A0A287ITA6 – Polyadenylate-binding protein, Hordeum vulgare

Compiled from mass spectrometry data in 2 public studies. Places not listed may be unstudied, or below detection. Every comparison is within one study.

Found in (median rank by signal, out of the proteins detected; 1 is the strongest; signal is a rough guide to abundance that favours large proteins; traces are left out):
* shoot: rank 700 of 1800 (1 study)
* root: rank 980 of 1900 (1 study)
* root tip: rank 2100 of 3900 (1 study)

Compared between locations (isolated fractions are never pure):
* Hordeum vulgare | shoot vs root, untreated | 1.9-fold higher (n=3)